== RHTO_05241 – Uncharacterized protein in Rhodotorula toruloides ==

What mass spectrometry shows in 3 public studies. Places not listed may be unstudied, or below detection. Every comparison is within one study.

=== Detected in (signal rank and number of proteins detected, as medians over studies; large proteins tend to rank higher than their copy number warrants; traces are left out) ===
cultured cells	rank 1900 of 2800 (3 studies, 780 to 1900)

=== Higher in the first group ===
120 h stationary phase vs 48 h exponential phase — Rhodotorula toruloides cells grown on xylose in batch bioreactors — 1.9-fold (n=3)
168 h late stationary phase vs 48 h exponential phase — Rhodotorula toruloides cells grown on xylose in batch bioreactors — 2-fold (n=3)